== BCL2 (Apoptosis regulator Bcl-2), Homo sapiens ==

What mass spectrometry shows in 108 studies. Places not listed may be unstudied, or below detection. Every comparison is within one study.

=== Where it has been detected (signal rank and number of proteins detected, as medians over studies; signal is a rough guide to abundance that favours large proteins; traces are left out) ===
• bone marrow plasma cells	rank 970 of 2800 (1 study)
• HMy2.C1R cells	rank 1700 of 7700 (1 study)
• chronic lymphocytic leukemia cells	rank 1400 of 3800 (3 studies, 650 to 1400)
• CD8+ CAR-T cells	rank 1800 of 6400 (1 study)
• CD4+ T cells	rank 2000 of 7700 (3 studies, 1700 to 2400)
• CD8+ T cells	rank 1200 of 2600 (1 study)
• B-ALL cells	rank 1100 of 1800 (1 study)
• articular chondrocytes	rank 2500 of 7200 (1 study)
• ME-1 cells	rank 2200 of 5800 (1 study)
• AMO-1 cells	rank 2300 of 5300 (1 study)
• SEM cells	rank 2800 of 8100 (1 study)
• LP-1 cells	rank 2900 of 8100 (1 study)
• NCI-H660 cells	rank 3200 of 9500 (1 study)
• iPSC-derived macrophages	rank 3100 of 9100 (1 study)
• MV4-11 cells	rank 2800 of 6700 (5 studies, 1700 to 6100)
• CD8+ T cell clones	rank 1800 of 2800 (1 study)
• LOUCY cells	rank 2100 of 3600 (1 study)
• naive T cells	rank 2600 of 5400 (1 study)
• OCI-AML2 cells	rank 2600 of 5200 (2 studies, 1900 to 3200)
• AML cells	rank 2900 of 6000 (3 studies, 2400 to 3800)
• MCF-7 cells	rank 3200 of 7300 (4 studies, 2500 to 5100)
• T cells	rank 2400 of 4200 (2 studies, 1600 to 3300)
• OCI-AML3 cells	rank 2700 of 5100 (2 studies, 2200 to 3300)
• teratoma	rank 2200 of 3400 (1 study)
• THP-1 cells	rank 2600 of 4400 (7 studies, 2000 to 4900)
• CD4+ CAR-T cells	rank 2800 of 5100 (1 study)
• memory T cells	rank 2900 of 5500 (1 study)
• placental villi	rank 2200 of 3200 (1 study)
• induced regulatory T cells	rank 2300 of 3500 (1 study)
• placental villi (Homo sapiens with Zika virus)	rank 2200 of 3200 (1 study)
• Ewing sarcoma cells	rank 3400 of 7300 (1 study)
• peripheral blood AML blasts	rank 3000 of 5500 (1 study)
• skin tumor	rank 3300 of 6500 (1 study)
• peripheral blood leukemia cells	rank 3000 of 5600 (3 studies, 2300 to 3700)
• cultured adipocytes	rank 3100 of 6000 (1 study)
• NBL-S cells	rank 2500 of 3900 (1 study)
• leukemic stem/progenitor cells	rank 3600 of 7800 (1 study)
• HL-60 cells	rank 3100 of 5500 (2 studies, 2800 to 3400)
• heart left ventricle	rank 3100 of 5500 (1 study)
• PeTa cells	rank 2600 of 3700 (1 study)
• RS4;11 cells	rank 3300 of 5800 (1 study)
• COR-L24 cells	rank 4000 of 8500 (1 study)
• luminal progenitor cells	rank 3400 of 5800 (1 study)
• AML blasts	rank 3400 of 5800 (2 studies, 3100 to 3600)
• MOLM-13 cells	rank 3500 of 5800 (3 studies, 900 to 5500)
• KG-1a cells	rank 3500 of 6000 (1 study)
• MM1 cells	rank 3400 of 5600 (4 studies, 3000 to 4600)
• OPM-2 cells	rank 4200 of 8100 (1 study)
• RCC4 cells	rank 3700 of 6300 (1 study)
• liver	rank 3200 of 4600 (1 study)
• CD4+CCR6+ T cells	rank 3300 of 5000 (1 study)
• brain	rank 3800 of 6300 (1 study)
• THP-1 cells (Homo sapiens with Semliki Forest virus)	rank 3400 of 4900 (1 study)
• Jurkat cells	rank 4300 of 7500 (5 studies, 3800 to 6200)
• OCI-AML5 cells	rank 3900 of 5900 (1 study)
• Merkel cell carcinoma xenograft tumor (Homo sapiens with Mus musculus)	rank 5200 of 11000 (1 study)
• Kasumi-1 cells	rank 3900 of 5900 (1 study)
• ML-2 cells	rank 3900 of 5800 (1 study)
• BE(2)-C cells	rank 4500 of 7400 (1 study)
• KG-1 cells	rank 4100 of 6000 (1 study)
• PLB-985 cells	rank 4100 of 5900 (1 study)
• TT cells	rank 4800 of 8100 (1 study)
• CD34+ hematopoietic stem/progenitor cells	rank 4500 of 7000 (1 study)
• HEK293 cells	rank 5000 of 8100 (1 study)
• U937 cells	rank 4400 of 6400 (1 study)
• SK-N-BE(2) cells	rank 4900 of 7600 (1 study)
• SH-SY5Y cells	rank 5100 of 8000 (4 studies, 2700 to 6200)
• breast	rank 5000 of 7300 (1 study)
• medulloblastoma	rank 5000 of 7200 (1 study)
• mobilized peripheral blood CD34+ cells	rank 5600 of 8300 (1 study)
• lymphoma cell lines	rank 6000 of 9100 (1 study)
• iPSC-derived dopaminergic neurons	rank 6000 of 8800 (1 study)

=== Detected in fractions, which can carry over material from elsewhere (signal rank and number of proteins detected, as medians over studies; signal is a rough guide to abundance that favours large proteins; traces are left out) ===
• NBL-S cells, plasma membrane	rank 1300 of 4800 (1 study)
• neuroblastoma xenograft, plasma membrane	rank 1300 of 4200 (1 study)
• SH-SY5Y cells, plasma membrane	rank 1300 of 4600 (1 study)

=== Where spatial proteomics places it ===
• endoplasmic reticulum	THP-1 cells

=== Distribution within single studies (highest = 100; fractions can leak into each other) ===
• haematopoietic and lymphoid cancer cell lines 100, ovary cancer cell lines 58, bone cancer cell lines 52, prostate cancer cell lines 52, down to endometrium cancer cell lines 26
• MCF7 cells 100, CAL-51 cells 66, HCC1419 cells 46, MDA-MB-157 cells 22, down to HCC38 cells 9
• HCC1599 cells 100, BT-549 cells 75, MDA-MB-231 cells 45, HCC2157 cells 43, down to HCC1937 cells 20
• ME-1 cells 100, OCI-AML2 cells 48, OCI-AML3 cells 46, RS4;11 cells 44, down to SD-1 cells 9
• NALM-16 cells 100, LC4-1 cells 85, 380 cells 78, REH cells 75, down to CCRF-CEM cells 18
• COR-L24 cells 100, TT cells 45, SU.86.86 cells 6
• NOMO-1 cells 100

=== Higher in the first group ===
• adipocytes differentiated in culture from stromal vascular fraction cells of human subcutaneous adipose tissue | rosiglitazone vs solvent control | 2.6x (n=7)
• human HCC827 lung adenocarcinoma cells | gefitinib-resistant HCC827/GR vs parental HCC827 | quantified only in GR resistant (n=3)
• human HEK293T cells | TIMMDC1 knockout vs wild type | 1.8x (n=3)
• human HMC3 microglial cells | narciclasine (24 h) vs DMSO | 2.9x (n=3)
• proliferative early-passage human IMR90 lung fibroblasts | DMAG-17 (3 days) vs untreated | 1.7x (n=3)
• H9 human embryonic stem cells differentiating into induced neurons by NGN2 induction | day 2 vs day 0 of neuronal differentiation | 2x (n=2)
• H9 human embryonic stem cells differentiating into induced neurons by NGN2 induction | day 4 vs day 0 of neuronal differentiation | 4.8x (n=2)
• H9 human embryonic stem cells differentiating into induced neurons by NGN2 induction | day 6 vs day 0 of neuronal differentiation | 6.7x (n=2)
• H9 human embryonic stem cells differentiating into induced neurons by NGN2 induction | day 8 vs day 0 of neuronal differentiation | 4.7x (n=2); this study has 2 more such comparisons
• human iPSC-derived (KOLF2.1J) neurons differentiated for 21 days | H1N1 (MOI 5, 48 h) vs mock infection | 2.8x (n=3)
• early-stage non-small cell lung cancer tumours | large cell neuroendocrine carcinoma vs adenocarcinoma | 2x (n=10)
• human MCF-7 breast cancer cells | 3T3-L1A-derived extracellular vesicles (2 µg/ml, 48 h) vs untreated | 1.9x (n=9)
• human OCI-Ly18 diffuse large B cell lymphoma cells | DOT1L inhibitor plus EZH2 inhibitor vs DMSO | 1.7x (n=4)
• human OCI-Ly8 diffuse large B cell lymphoma cells | DOT1L inhibitor plus EZH2 inhibitor vs DMSO | 1.6x (n=4)
• human OMM2.5 uveal melanoma cells expressing Cas9 with a doxycycline-inducible CDS2 sgRNA | doxycycline-induced CDS2 knockout vs DMSO vehicle | 1.9x (n=3)
• in vitro differentiated human SGBS adipocytes | 10 µM TBBPA vs DMSO (4 days) | 1.6x (n=4)
• in vitro differentiated human SGBS adipocytes | 10 µM TBBPS vs DMSO (4 days) | 1.6x (n=4)
• in vitro differentiated human SGBS adipocytes | 10 µM TCBPA vs DMSO (4 days) | 1.6x (n=4)
• in vitro differentiated human SGBS adipocytes | 10 µM TBBPA vs DMSO (8 days) | 2.1x (n=4); this study has 2 more such comparisons
• human SH-SY5Y neuroblastoma cells | retinoic acid (7 days) vs vehicle | 3.5x (n=3)
• human SH-SY5Y neuroblastoma cells | differentiated vs undifferentiated, wild type | 9.7x (n=3)
• human SU-DHL-6 diffuse large B cell lymphoma cells | EZH2 inhibitor vs DMSO | 2.1x (n=4)
• human SU-DHL-6 diffuse large B cell lymphoma cells | DOT1L inhibitor plus EZH2 inhibitor vs DMSO | 2.2x (n=4)
• human THP-1 cells | Semliki Forest virus infection vs mock | 1.9x (n=4)
• human U937 promonocytic cells | DON plus prostratin vs untreated | 1.3x (n=3)

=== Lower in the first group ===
• primary B cells isolated from human peripheral blood and cultured | EBV infection (2 days) vs uninfected | 1.8x (n=3)
• primary B cells isolated from human peripheral blood and cultured | EBV infection (4 days) vs uninfected | 2.7x (n=3)
• primary B cells isolated from human peripheral blood and cultured | EBV infection (7 days) vs uninfected | 3.2x (n=3)
• primary B cells isolated from human peripheral blood and cultured | EBV infection (14 days) vs uninfected | 2.9x (n=3)
• primary B cells isolated from human peripheral blood and cultured | EBV infection (28 days) vs uninfected | 2.3x (n=3)
• primary chronic lymphocytic leukemia B cells from peripheral blood of patients, cultured ex vivo | 96 h after BCR stimulation vs before stimulation | 2x (n=6)
• human HL-60 acute myeloid leukemia cells | venetoclax-azacitidine resistant subline vs parental | 3.1x (n=4)
• NP-40-soluble fraction of human IMR90 lung fibroblasts | replicative senescent vs proliferative | 1.6x (n=4)
• human MCF7 breast cancer cells | tamoxifen-resistant (TAMR) cells with 4-hydroxytamoxifen vs parental cells in normal medium | 6.2x (n=3)
• human NCI-H510 small cell lung cancer cells with doxycycline-inducible ONECUT2 | ONECUT2 induction with doxycycline vs uninduced | 2.1x (n=4)
• human SH-SY5Y neuroblastoma cells | differentiation for 10 days vs undifferentiated, wild type | 3x (n=3)
• vastus lateralis skeletal muscle of adult men | long-term endurance training vs untrained, in men | 2x (n=9)
• PMA-differentiated human THP-1 macrophages vs human THP-1 cells | PMA-differentiated M0 macrophages vs undifferentiated THP-1 monocytes | 3.6x (n=3)
• human WaGa Merkel cell carcinoma cells | TA shRNA knockdown vs no knockdown, both with doxycycline for 9 days | quantified only in control (n=3)

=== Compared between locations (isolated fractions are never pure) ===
• Homo sapiens CD4+ T cells | membrane/organelle fraction vs cytosol, resting cells | 2.7x higher (n=3)